**Septicolysin (orf19.8335), Candida albicans**

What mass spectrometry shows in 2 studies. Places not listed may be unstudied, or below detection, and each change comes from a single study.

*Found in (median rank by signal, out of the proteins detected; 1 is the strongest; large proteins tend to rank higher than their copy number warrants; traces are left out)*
- cultured cells  no. 1100 of 3300 (1 study)
- bone marrow-derived macrophages (Mus musculus with Candida albicans)  no. 3000 of 9300 (1 study)

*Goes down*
- Candida albicans SC5314 cells | Spider medium vs YNB minimal medium | 2.9x (n=4)